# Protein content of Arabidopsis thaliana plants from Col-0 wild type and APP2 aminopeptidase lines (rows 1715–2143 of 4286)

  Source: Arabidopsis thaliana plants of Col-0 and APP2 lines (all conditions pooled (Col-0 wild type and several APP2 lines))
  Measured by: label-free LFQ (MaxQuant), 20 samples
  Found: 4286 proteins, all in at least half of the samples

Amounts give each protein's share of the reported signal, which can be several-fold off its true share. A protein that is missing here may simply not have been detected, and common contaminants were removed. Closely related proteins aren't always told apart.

gene,name,share (ppm)
HO1,"Heme oxygenase 1, chloroplastic",48
IDH2,"Isocitrate dehydrogenase [NAD] regulatory subunit 2, mitochondrial",48
At5g24165,(thale cress) hypothetical protein,48
BIG5,Brefeldin A-inhibited guanine nucleotide-exchange protein 5,48
U2A',U2 small nuclear ribonucleoprotein A',48
BPA1,Binding partner of ACD11 1,48
LSMT-L,"[Fructose-bisphosphate aldolase]-lysine N-methyltransferase, chloroplastic",48
At5g57040,Glyoxalase I-Like,48
LTPG6,Non-specific lipid transfer protein GPI-anchored 6,48
ALPHAC-AD,AP-2 complex subunit alpha-2,48
At2g17695,UPF0548 protein At2g17695,48
At4g01883,Coenzyme Q-binding protein COQ10 START domain-containing protein,48
At2g04690,Pyridoxamine 5'-phosphate oxidase family protein,48
At2g28790,Pathogenesis-related thaumatin superfamily protein,48
DRP1E,Phragmoplastin DRP1E,48
AT3G17930,Defective Accumulation of Cytochrome b6/f complex,48
FTSZ2-2,"Cell division protein FtsZ homolog 2-2, chloroplastic",48
ACBP4,Acyl-CoA-binding domain-containing protein 4,48
PNSB4,"Photosynthetic NDH subunit of subcomplex B 4, chloroplastic",48
EMB3004,"Bifunctional 3-dehydroquinate dehydratase/shikimate dehydrogenase, chloroplastic",48
TOM2AH2,Tetraspanin-18,48
VPS29,Vacuolar protein sorting-associated protein 29,48
AT5G36210.1_neo1,,47
CYTB5-C,Cytochrome B5 isoform C,47
FAHD1,"Oxaloacetate tautomerase FAHD1, mitochondrial",47
HXK2,Hexokinase-2,47
MIRO1,Mitochondrial Rho GTPase 1,47
At3g15020,"Malate dehydrogenase 2, mitochondrial",47
XYLA,Xylose isomerase,47
CAD7,Cinnamyl alcohol dehydrogenase 7,47
CYP26-2,"Peptidyl-prolyl cis-trans isomerase CYP26-2, chloroplastic",47
AT4G16450.2,,47
PP2AA2,Serine/threonine-protein phosphatase 2A 65 kDa regulatory subunit A beta isoform,47
RFNR2,"Ferredoxin--NADP reductase, root isozyme 2, chloroplastic",47
At1g64710,Alcohol dehydrogenase-like 4,47
PPD2,"PsbP domain-containing protein 2, chloroplastic",47
CAT1,Catalase-1,47
GUN4,"Tetrapyrrole-binding protein, chloroplastic",46
GLT1,"Glutamate synthase 1 [NADH], chloroplastic",46
GSTT1,Glutathione S-transferase T1,46
SUMO2,Small ubiquitin-related modifier 2,46
PURA1,Transcription factor Pur-alpha 1,46
LACS9,"Long chain acyl-CoA synthetase 9, chloroplastic",46
IF3-4,"Translation initiation factor IF3-4, chloroplastic",46
At5g63680,Pyruvate kinase,46
SCY1,"Preprotein translocase subunit SCY1, chloroplastic",46
KPNB1,Importin subunit beta-1,46
PPDK,"Pyruvate, phosphate dikinase 1, chloroplastic",46
AT1G48620.1,high mobility group A5,46
CHL,Chloroplastic lipocalin,46
At4g13780,"Methionine--tRNA ligase, cytoplasmic",46
RNP1,Heterogeneous nuclear ribonucleoprotein 1,46
ATS3A,Embryo-specific protein ATS3A,46
VCS,Enhancer of mRNA-decapping protein 4,46
At4g34730,"Probable ribosome-binding factor A, chloroplastic",46
At3g53470,"2,3-bisphosphoglycerate-independent phosphoglycerate mutase",46
IPP1,"Isopentenyl-diphosphate Delta-isomerase I, chloroplastic",46
PRFB1,"Peptide chain release factor PrfB1, chloroplastic",46
RH38,DEAD-box ATP-dependent RNA helicase 38,46
GAMMACAL2,"Gamma carbonic anhydrase-like 2, mitochondrial",46
At1g06650,1-aminocyclopropane-1-carboxylate oxidase homolog 3,46
PHOT1,Phototropin-1,46
AT3G18035.1,,46
CYP97A3,"Protein LUTEIN DEFICIENT 5, chloroplastic",46
AGAL1,Alpha-galactosidase 1,46
SECE1,Preprotein translocase subunit SECE1,46
CXE12,Probable carboxylesterase 12,46
At1g04850,UBA domain-containing protein,46
EIF(ISO)4E,Eukaryotic translation initiation factor isoform 4E,45
AT4G16380,HEAVY METAL ASSOCIATED PROTEIN 35,45
NSF,Vesicle-fusing ATPase,45
RABA1C,Ras-related protein RABA1c,45
TATC,"Sec-independent protein translocase protein TATC, chloroplastic",45
At2g27290,At2g27290,45
TIC21,"Protein TIC 21, chloroplastic",45
WDL5,Protein WVD2-like 5,45
DCD,"Bifunctional D-cysteine desulfhydrase/1-aminocyclopropane-1-carboxylate deaminase, mitochondrial",45
UGT79B2,UDP-glycosyltransferase 79B2,45
AT4G17140.1,,45
PDC2,Pyruvate decarboxylase 2,45
SKD1,Protein SUPPRESSOR OF K(+) TRANSPORT GROWTH DEFECT 1,45
ABCI8,"Iron-sulfur cluster assembly SufBD family protein ABCI8, chloroplastic",45
BXL1,Beta-D-xylosidase 1,45
UVR8,Ultraviolet-B receptor UVR8,45
At5g13720,Uncharacterized protein At5g13720,45
ABCE2,ABC transporter E family member 2,45
BGAL2,Beta-galactosidase 2,45
GRXS17,Monothiol glutaredoxin-S17,45
At1g33810,Uncharacterized protein,45
HP30-1,Chloroplastic import inner membrane translocase subunit HP30-1,45
EMB2768,"Tyrosine--tRNA ligase, chloroplastic/mitochondrial",45
At2g32520,Alpha/beta-Hydrolases superfamily protein,45
CWINV1,"Beta-fructofuranosidase, insoluble isoenzyme CWINV1",45
AT5G43960.2,,44
UCH3,Ubiquitin carboxyl-terminal hydrolase 3,44
NBP35,Cytosolic Fe-S cluster assembly factor NBP35,44
Y3IP1,"Ycf3-interacting protein 1, chloroplastic",44
RCCR,"Red chlorophyll catabolite reductase, chloroplastic",44
GSTU18,Glutathione S-transferase U18,44
AT3G29185,BIOGENESIS FACTOR REQUIRED FOR ATP SYNTHASE 1,44
AT2G39080,EMBRYO DEFECTIVE 2799,44
PTAC5,"Protein disulfide isomerase pTAC5, chloroplastic",44
At5g19440,NAD-dependent epimerase/dehydratase domain-containing protein,44
At2g35010,"Thioredoxin O1, mitochondrial",44
At4g02340,soluble epoxide hydrolase,44
At4g37550,Acetamidase/Formamidase family protein,44
SEC221,25.3 kDa vesicle transport protein SEC22-1,44
CCB3,"Protein COFACTOR ASSEMBLY OF COMPLEX C SUBUNIT B CCB3, chloroplastic",44
PGL3,"6-phosphogluconolactonase 3, chloroplastic",44
GGR,"Heterodimeric geranylgeranyl pyrophosphate synthase small subunit, chloroplastic",44
GATA,"Glutamyl-tRNA(Gln) amidotransferase subunit A, chloroplastic/mitochondrial",44
ASE2,"Amidophosphoribosyltransferase 2, chloroplastic",44
RPN9A,26S proteasome non-ATPase regulatory subunit 13 homolog A,44
At5g39410,Probable mitochondrial saccharopine dehydrogenase-like oxidoreductase At5g39410,44
SBE2.2,"1,4-alpha-glucan-branching enzyme 2-2, chloroplastic/amyloplastic",44
At3g53180,nodulin/glutamine synthase-like protein,44
UXS2,UDP-glucuronic acid decarboxylase 2,44
NAGK,"Acetylglutamate kinase, chloroplastic",44
At3g10840,Alpha/beta-Hydrolases superfamily protein,44
SPS2,"Solanesyl diphosphate synthase 2, chloroplastic",44
PYR4,"Dihydroorotase, mitochondrial",44
At2g29290,Tropinone reductase homolog At2g29290,44
At4g39280,"Phenylalanine--tRNA ligase alpha subunit, cytoplasmic",44
AT5G04710,M18 aspartyl aminopeptidase2,44
KAT5,"3-ketoacyl-CoA thiolase 5, peroxisomal",44
FIS1A,Mitochondrial fission 1 protein A,43
UBP6,Ubiquitin carboxyl-terminal hydrolase 6,43
MKK2,Mitogen-activated protein kinase kinase 2,43
PIP,Proline iminopeptidase,43
CCB1,"Protein COFACTOR ASSEMBLY OF COMPLEX C SUBUNIT B CCB1, chloroplastic",43
SEC24A,Protein transport protein SEC24 A,43
EIF4B2,Eukaryotic translation initiation factor 4B2,43
At5g25754,Eukaryotic translation initiation factor 3 subunit L,43
At2g47640,Small nuclear ribonucleoprotein Sm D2,43
At5g16590,Probable inactive receptor kinase At5g16590,43
4CL1,4-coumarate--CoA ligase 1,43
ILA,Protein ILITYHIA,43
TWN2,"Valine--tRNA ligase, mitochondrial 1",43
At1g06760,Histone H1.1,43
PRS4,Ribose-phosphate pyrophosphokinase 4,43
AMI1,Amidase 1,43
NIA2,Nitrate reductase [NADH] 2,43
At5g48960,"HAD-superfamily hydrolase, subfamily IG, 5'-nucleotidase",43
AT3G48720.1,DEFICIENT IN CUTIN FERULATE,43
SUMO1,Small ubiquitin-related modifier 1,43
RBP45A,Polyadenylate-binding protein RBP45A,43
SOT17,Cytosolic sulfotransferase 17,43
AT5G08540.1_neo1,,43
At5g53650,Transmembrane protein,43
At1g32160,At1g32160/F3C3_6,42
PMDH1,"Malate dehydrogenase 1, peroxisomal",42
FLA9,Fasciclin-like arabinogalactan protein 9,42
AIG2LB,AIG2-like protein B,42
PHB6,"Prohibitin-6, mitochondrial",42
IMDH2,"3-isopropylmalate dehydrogenase 2, chloroplastic",42
G6PD1,"Glucose-6-phosphate 1-dehydrogenase 1, chloroplastic",42
PTP1,Protein-tyrosine-phosphatase PTP1,42
CITRX,"Thioredoxin-like protein CITRX, chloroplastic",42
PRA1B4,PRA1 family protein B4,42
FKBP17-2,"Peptidyl-prolyl cis-trans isomerase FKBP17-2, chloroplastic",42
PDS,"15-cis-phytoene desaturase, chloroplastic/chromoplastic",42
SNAT2,"GCN5-related N-acetyltransferase 1, chloroplastic",42
DJ1E,DJ-1 protein homolog E,42
FYPP3,Phytochrome-associated serine/threonine-protein phosphatase 3,42
NTF2,Nuclear transport factor 2,42
APP1,Aminopeptidase P1,42
ALS,"Acetolactate synthase, chloroplastic",42
SBE2.1,"1,4-alpha-glucan-branching enzyme 2-1, chloroplastic/amyloplastic",42
AT5G16150.3_neo1,,41
At2g22230,3-hydroxyacyl-[acyl-carrier-protein] dehydratase,41
CSN5A,COP9 signalosome complex subunit 5a,41
At3g46100,"Histidine--tRNA ligase, chloroplastic/mitochondrial",41
PLAT2,PLAT domain-containing protein 2,41
HCAR,"7-hydroxymethyl chlorophyll a reductase, chloroplastic",41
FIP1,GEM-like protein 1,41
NAP1;2,Nucleosome assembly protein 1;2,41
PPC4-2,Probable protein phosphatase 2C 21,41
LPA1,"Protein LOW PSII ACCUMULATION 1, chloroplastic",41
At3g03920,Putative H/ACA ribonucleoprotein complex subunit 1-like protein 1,41
CKL2,Casein kinase 1-like protein 2,41
At3g16230,AT3G16230 protein,41
FKBP16-1,"Peptidyl-prolyl cis-trans isomerase FKBP16-1, chloroplastic",41
At1g18070,T10F20.8 protein,41
MBS2,Protein METHYLENE BLUE SENSITIVITY 2,41
At4g13360,"3-hydroxyisobutyryl-CoA hydrolase-like protein 3, mitochondrial",41
HTH,Protein HOTHEAD,41
WAK1,Wall-associated receptor kinase 1,41
DAPB3,"Dihydrodipicolinate reductase-like protein CRR1, chloroplastic",41
MAP65-1,65-kDa microtubule-associated protein 1,41
QPT,"Nicotinate-nucleotide pyrophosphorylase [carboxylating], chloroplastic",41
SUS1,Sucrose synthase 1,41
MSL1,"Mechanosensitive ion channel protein 1, mitochondrial",41
PXG3,Probable peroxygenase 3,41
FAH,Fumarylacetoacetase,41
At1g18060,Uncharacterized protein,40
AT3G07720.1,,40
At3g53560,Uncharacterized protein,40
ABCB28,ABC transporter B family member 28,40
RANBP1B,Ran-binding protein 1 homolog b,40
OST3B,Probable dolichyl-diphosphooligosaccharide--protein glycosyltransferase subunit 3B,40
PRF3/PRF5,Profilin-3,40
MAP2B,Methionine aminopeptidase 2B,40
At1g63830,PLAC8 family protein,40
FAX1,"Protein FATTY ACID EXPORT 1, chloroplastic",40
CPK10/CPK30,Calcium-dependent protein kinase 10,40
BSK1,Serine/threonine-protein kinase BSK1,40
At2g26730,Probable inactive receptor kinase At2g26730,40
CPK21,Calcium-dependent protein kinase 21,40
TOM2A,Tobamovirus multiplication protein 2A,40
At1g78150,(thale cress) hypothetical protein,40
KIN14A,Kinesin-like protein KIN-14A,40
PATL3,Patellin-3,40
At5g11900,Translation machinery-associated protein 22,40
PDF1B,"Peptide deformylase 1B, chloroplastic/mitochondrial",40
CRR42,"Protein CHLORORESPIRATORY REDUCTION 42, chloroplastic",40
At5g36230,ARM repeat superfamily protein,40
NFS2,"Cysteine desulfurase 1, chloroplastic",40
At5g23890,AT5G23890 protein,40
NUCL1,Nucleolin 1,40
At3g28220,AT3g28220/T19D11_3,40
CER26,Protein ECERIFERUM 26,39
At5g42570,Endoplasmic reticulum transmembrane protein,39
At1g29060,Bet1-like protein At1g29060,39
At5g03370,acylphosphatase,39
NUDT20,"Nudix hydrolase 20, chloroplastic",39
At3g56290,GATA-type transcription activator N-terminal domain-containing protein,39
RER1B,Protein RER1B,39
SEC13B,Protein transport protein SEC13 homolog B,39
LTL1,GDSL esterase/lipase LTL1,39
At2g17340,Damage-control phosphatase At2g17340,39
ISPE,"4-diphosphocytidyl-2-C-methyl-D-erythritol kinase, chloroplastic",39
SCPL25,Serine carboxypeptidase-like 25,39
RABA1B,Ras-related protein RABA1b,39
At4g29120,"Probable 3-hydroxyisobutyrate dehydrogenase-like 1, mitochondrial",39
BRN1,RNA-binding protein BRN1,39
EMB2731,ER membrane protein complex subunit 8/9 homolog,39
psaD1,"Photosystem I reaction center subunit II-1, chloroplastic",39
At5g15320,ATP synthase E chain,39
SFR2,"Galactolipid galactosyltransferase SFR2, chloroplastic",39
SKL1,"Probable inactive shikimate kinase like 1, chloroplastic",39
UBC35,Ubiquitin-conjugating enzyme E2 35,39
At1g33811,GDSL esterase/lipase At1g33811,39
KIN2,Stress-induced protein KIN2,39
SOBIR1,Leucine-rich repeat receptor-like serine/threonine/tyrosine-protein kinase SOBIR1,39
CDI,Protein CDI,39
MSRB2,"Peptide methionine sulfoxide reductase B2, chloroplastic",39
GET3A,ATPase GET3A,39
At5g16400,"Thioredoxin F2, chloroplastic",39
KDSA1,2-dehydro-3-deoxyphosphooctonate aldolase 1,39
RHD3,Protein ROOT HAIR DEFECTIVE 3,39
BGAL8,Beta-galactosidase 8,39
CLMP1,Protein CLMP1,39
At1g63610,Uncharacterized protein,38
RPP5,Disease resistance protein RPP5,38
AGD7,ADP-ribosylation factor GTPase-activating protein AGD7,38
At4g36190,At4g36190,38
At3g15980,Coatomer subunit beta'-3,38
SEC13A,Protein transport protein SEC13 homolog A,38
MIC10,MICOS complex subunit MIC10,38
AT4G27585,stomatin-like protein 1,38
At4g29590,S-adenosyl-L-methionine-dependent methyltransferases superfamily protein,38
AT5G41970.1,,38
PSRP5,Large ribosomal subunit protein cL37,38
UBP12,Ubiquitin C-terminal hydrolase 12,38
At2g45300,"3-phosphoshikimate 1-carboxyvinyltransferase, chloroplastic",38
At1g62640,"Beta-ketoacyl-[acyl-carrier-protein] synthase III, chloroplastic",38
HOZ,"Non-canonical heme oxygenase HOZ, chloroplastic",38
LRX3,Leucine-rich repeat extensin-like protein 3,38
AT1G36390.2_neo1,Chloroplast GrpE 2,38
At3g32930,"6,7-dimethyl-8-ribityllumazine synthase",38
BOLA4,"Protein BOLA4, chloroplastic/mitochondrial",38
FC2,"Ferrochelatase-2, chloroplastic",38
PAE2,Proteasome subunit alpha type-5-B,38
TIF3K1,Eukaryotic translation initiation factor 3 subunit K,38
MRF3,MA3 DOMAIN-CONTAINING TRANSLATION REGULATORY FACTOR 3,38
BCE2,"Lipoamide acyltransferase component of branched-chain alpha-keto acid dehydrogenase complex, mitochondrial",38
At3g60440,Phosphoglycerate mutase family protein,38
AT1G20225.1_neo1,,38
At5g59250,"D-xylose-proton symporter-like 3, chloroplastic",38
RABA2A,Ras-related protein RABA2a,38
AT5G42070.1_neo1,,38
AAE7,"Acetate/butyrate--CoA ligase AAE7, peroxisomal",38
FOLD4,"Bifunctional protein FolD 4, chloroplastic",38
BGAL10,Beta-galactosidase 10,38
MPC4,Mitochondrial pyruvate carrier 4,38
PUX10,Plant UBX domain-containing protein 10,38
BCAT5,"Branched-chain-amino-acid aminotransferase 5, chloroplastic",38
OEP24B,"Outer envelope pore protein 24B, chloroplastic",38
HDT2,Histone deacetylase HDT2,38
RABA5A,Ras-related protein RABA5a,38
CLC2,Clathrin light chain 2,38
At3g52920,Uncharacterized protein At3g52920,38
At4g17560,Large ribosomal subunit protein bL19cz,38
At4g28780,GDSL esterase/lipase At4g28780,37
CRRSP38,Cysteine-rich repeat secretory protein 38,37
VTI11,Vesicle transport v-SNARE 11,37
RPL37C/RPL37B/RPL37A,Large ribosomal subunit protein eL37x,37
GLPK,Glycerol kinase,37
DRG1,Developmentally-regulated G-protein 1,37
TKL-1,"Transketolase-1, chloroplastic",37
PSY1,"Phytoene synthase 1, chloroplastic",37
LGALDH,L-galactose dehydrogenase,37
RH37,DEAD-box ATP-dependent RNA helicase 37,37
CYCLASE1,Cyclase-like protein 1,37
ACS,"Acetyl-coenzyme A synthetase, chloroplastic/glyoxysomal",37
BETAC-AD,Beta-adaptin-like protein C,37
AT1G49670.1,,37
CXE7,Probable carboxylesterase 7,37
YKT61,VAMP-like protein YKT61,37
ARC6,"Protein ACCUMULATION AND REPLICATION OF CHLOROPLASTS 6, chloroplastic",37
CYP73A5,Trans-cinnamate 4-monooxygenase,37
At3g07460,Transmembrane protein,37
RABG3A,Ras-related protein RABG3a,37
HIR2,Hypersensitive-induced response protein 2,37
SUN1,SUN domain-containing protein 1,37
At2g30170,Probable protein phosphatase 2C 26,37
ALDH7B4,Aldehyde dehydrogenase family 7 member B4,37
CYS1,Cysteine proteinase inhibitor 1,37
At4g33500,Probable protein phosphatase 2C 62,37
At1g65820,"Glutathione S-transferase 3, mitochondrial",37
DMR6,Protein DOWNY MILDEW RESISTANCE 6,37
AT1G20220.1,,37
RFNR1,"Ferredoxin--NADP reductase, root isozyme 1, chloroplastic",37
ASA1,"Anthranilate synthase alpha subunit 1, chloroplastic",37
At5g48790,LOW PSII ACCUMULATION protein (DUF1995),37
PBP1,PYK10-binding protein 1,37
At3g56060,Glucose-methanol-choline oxidoreductase N-terminal domain-containing protein,37
CAM6/CAM7,Calmodulin-6,37
At2g36580,Pyruvate kinase,37
At4g14100,Uncharacterized protein At4g14100,37
ARASP,"Membrane metalloprotease ARASP, chloroplastic",37
AT4G17100.2,,37
KLCR1,Protein KINESIN LIGHT CHAIN-RELATED 1,37
CYSD1,Bifunctional L-3-cyanoalanine synthase/cysteine synthase D1,37
SLY1,SEC1 family transport protein SLY1,36
PDIL1-6,Protein disulfide isomerase-like 1-6,36
SEOA,Protein SIEVE ELEMENT OCCLUSION A,36
AT1G80030,DNA J protein A7,36
CPP1,"Protein CHAPERONE-LIKE PROTEIN OF POR1, chloroplastic",36
PMD2,Peroxisomal and mitochondrial division factor 2,36
TIO,Serine/threonine-protein kinase TIO,36
PER31,Peroxidase 31,36
EXPA6,Expansin-A6,36
At5g64130,(thale cress) hypothetical protein,36
rpoA,DNA-directed RNA polymerase subunit alpha,36
KTI4,Kunitz trypsin inhibitor 4,36
EMB2247,"Valine--tRNA ligase, chloroplastic/mitochondrial 2",36
WCRKC1,"Thioredoxin-like 3-1, chloroplastic",36
FMT,Clustered mitochondria protein,36
At1g72170,MICOS complex subunit Mic10,36
At4g33760,"Aspartate--tRNA ligase, chloroplastic/mitochondrial",36
HPCA1,Leucine-rich repeat receptor protein kinase HPCA1,36
CYP21-3,"Peptidyl-prolyl cis-trans isomerase CYP21-3, mitochondrial",36
TMN3,Transmembrane 9 superfamily member 3,36
At5g39080,Uncharacterized protein,36
FKBP15-1,Peptidyl-prolyl cis-trans isomerase FKBP15-1,36
UGD4,UDP-glucose 6-dehydrogenase 4,36
CAS1,Cycloartenol synthase,36
PFP-BETA1,Pyrophosphate--fructose 6-phosphate 1-phosphotransferase subunit beta 1,36
EMB2369,"Leucine--tRNA ligase, chloroplastic/mitochondrial",36
FAD6,"Omega-6 fatty acid desaturase, chloroplastic",36
AT2G34560,conserved in ciliated species and in the land plants 1,36
EHD1,EH domain-containing protein 1,36
At3g12260,NADH dehydrogenase [ubiquinone] 1 alpha subcomplex subunit 6,36
At3g51510,(thale cress) hypothetical protein,36
MFP2,Peroxisomal fatty acid beta-oxidation multifunctional protein MFP2,36
RHON1,"Rho-N domain-containing protein 1, chloroplastic",36
GSTU27,Glutathione S-transferase U27,36
TIF3C1,Eukaryotic translation initiation factor 3 subunit C,36
RH11,DEAD-box ATP-dependent RNA helicase 11,36
NMT3,Phosphoethanolamine N-methyltransferase 3,36
AT5G11720.1_neo1,alpha-glucosidase,36
At5g17530,"phosphoglucomutase (alpha-D-glucose-1,6-bisphosphate-dependent)",35
At5g51010,Rubredoxin-like superfamily protein,35
GSTU16,Glutathione S-transferase U16,35
At1g65230,"Transmembrane protein, putative (DUF2358)",35
At1g67680,Signal recognition particle subunit SRP72,35
GNAT7,"GCN5-related N-acetyltransferase 7, chloroplastic",35
AT3G11070.1,,35
EIF6-2,Eukaryotic translation initiation factor 6-2,35
PHOS34,Universal stress protein PHOS34,35
At1g70820,"phosphoglucomutase (alpha-D-glucose-1,6-bisphosphate-dependent)",35
At5g38830,"Cysteine--tRNA ligase 2, cytoplasmic",35
At1g53430,Probable LRR receptor-like serine/threonine-protein kinase At1g53430,35
ACLB-2,ATP-citrate synthase beta chain protein 2,35
At2g19680,Copia-like retroelement pol polyprotein,35
RPL7D,Large ribosomal subunit protein uL30w,35
At5g08100,Isoaspartyl peptidase/L-asparaginase 1,35
rpoB,DNA-directed RNA polymerase subunit beta,35
At4g10320,"Isoleucine--tRNA ligase, cytoplasmic",35
SNF4,Sucrose nonfermenting 4-like protein,35
HOP1,Hsp70-Hsp90 organizing protein 1,35
At5g13360,Auxin-responsive GH3 family protein,35
UCH2,Ubiquitin carboxyl-terminal hydrolase 2,35
UGT78D1,Flavonol-3-O-rhamnosyltransferase,35
ATO,Splicing factor SF3a60 homolog,35
VLN4,Villin-4,35
RABG3C,Ras-related protein RABG3c,35
RPN9B,26S proteasome non-ATPase regulatory subunit 13 homolog B,35
TIF3D1,Eukaryotic translation initiation factor 3 subunit D,35
PSAT2,"Phosphoserine aminotransferase 2, chloroplastic",35
UGT74D1,UDP-glycosyltransferase 74D1,34
WHY3,"Single-stranded DNA-binding protein WHY3, chloroplastic",34
SYP71,Syntaxin-71,34
FDC2,"Ferredoxin C 2, chloroplastic",34
ADNT1,Mitochondrial adenine nucleotide transporter ADNT1,34
LOG8,Cytokinin riboside 5'-monophosphate phosphoribohydrolase LOG8,34
SKL2,"Probable inactive shikimate kinase like 2, chloroplastic",34
PCK1,Phosphoenolpyruvate carboxykinase (ATP) 1,34
PYD1,"Dihydropyrimidine dehydrogenase (NADP(+)), chloroplastic",34
CPFTSY,"Cell division protein FtsY homolog, chloroplastic",34
At2g31390,Probable fructokinase-1,34
KDSB,"3-deoxy-manno-octulosonate cytidylyltransferase, mitochondrial",34
At5g19860,Uncharacterized protein,34
At1g79010,"NADH dehydrogenase [ubiquinone] iron-sulfur protein 8-A, mitochondrial",34
FLAP1,"FLUCTUATING-LIGHT-ACCLIMATION protein 1, chloroplastic",34
PDIL2-2,Protein disulfide-isomerase like 2-2,34
UROS,"Uroporphyrinogen-III synthase, chloroplastic",34
AT4G17600.1_neo1,,34
At4g13220,AT4G13220 protein,34
TSN2,Ribonuclease TUDOR 2,34
DRP3A,Dynamin-related protein 3A,34
CSP1,Cold shock protein 1,34
RBP45C,Polyadenylate-binding protein RBP45C,34
At3g23300,Probable methyltransferase PMT1,34
RD21B,Probable cysteine protease RD21B,34
SBT4.1,Subtilisin-like protease SBT4.1,34
GGH2,Gamma-glutamyl hydrolase 2,34
At3g26720,Alpha-mannosidase At3g26720,34